Title: Gallus gallus GLT8D2, Uncharacterized protein

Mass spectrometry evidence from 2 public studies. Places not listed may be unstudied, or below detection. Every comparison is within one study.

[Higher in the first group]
- day 15 vs day 1 of chondrogenic culture, in chondrogenic micromass cultures from chicken embryonic limb bud chondroprogenitor cells: 2x (n=3)
- day 6 vs day 1 of chondrogenic culture, in chondrogenic micromass cultures from chicken embryonic limb bud chondroprogenitor cells: 6.1x (n=3)

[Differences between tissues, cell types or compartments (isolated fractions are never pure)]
- migrasomes (collagen) vs cell body, in Gallus gallus embryo cells: 3.4x higher (n=3)
- migrasomes (trypsin) vs cell body, in Gallus gallus embryo cells: 2.9x higher (n=2)